== Drosophila melanogaster NimB3 (GEO11169p1) [Q2PDU0] ==

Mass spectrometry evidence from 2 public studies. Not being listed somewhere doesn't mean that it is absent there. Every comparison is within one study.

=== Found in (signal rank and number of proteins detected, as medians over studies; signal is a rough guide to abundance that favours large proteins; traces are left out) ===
  prepupa  #2100 of 6900 (1 study)

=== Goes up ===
  Drosophila melanogaster prepupae | Lsp2 knockdown vs control | 1.6× (n=6)

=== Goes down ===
  fat body of third instar Drosophila melanogaster larvae | POLγ exonuclease-deficient mtDNA mutator vs tamas wild-type control | 2.7× (n=4)